**Zinc transporter ZIP3 (Slc39a3), Mus musculus**

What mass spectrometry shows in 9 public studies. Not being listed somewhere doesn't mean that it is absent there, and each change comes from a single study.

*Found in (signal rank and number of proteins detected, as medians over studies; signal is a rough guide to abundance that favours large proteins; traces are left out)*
- hippocampal neurons | no. 2900 of 8000 (1 study)
- IMG microglial cells | no. 4200 of 8300 (1 study)
- primary neurons | no. 5200 of 9200 (1 study)
- retina | no. 5100 of 7300 (1 study)
- embryonic fibroblasts | no. 6200 of 9000 (1 study)

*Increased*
- membrane fraction of bone marrow cells from INR leukemic mice co-cultured with bone marrow endothelial cells | Compound 27 Elovl1 inhibitor (7 days) vs vehicle | 1.6-fold (n=3)
- EpCAM+ colonic epithelial cells sorted from distal colon of C57BL/6 mice | CRM12 C. rodentium-attached cells (6 dpi) vs uninfected | 1.4-fold (n=3)

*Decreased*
- right ventricle of mice | Pkp2 conditional knockout vs control | 1.9-fold (n=5)

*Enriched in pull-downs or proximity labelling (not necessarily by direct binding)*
- biotinylated proteins captured from hippocampal CA1 pyramidal neurons of mice | PSD95 intrabody-TurboID vs control TurboID, wild-type mice, 1 month | 2.4-fold (n=4)

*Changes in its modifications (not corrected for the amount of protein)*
- S131 phosphorylation (Q99K24): mouse 3T3-L1 adipocytes differentiated in culture | dexamethasone vs untreated, both insulin-stimulated | 2.3-fold lower (n=4)
- Y133 phosphorylation (Q99K24): mouse 3T3-L1 adipocytes differentiated in culture | dexamethasone vs untreated, both insulin-stimulated | 1.8-fold lower (n=4)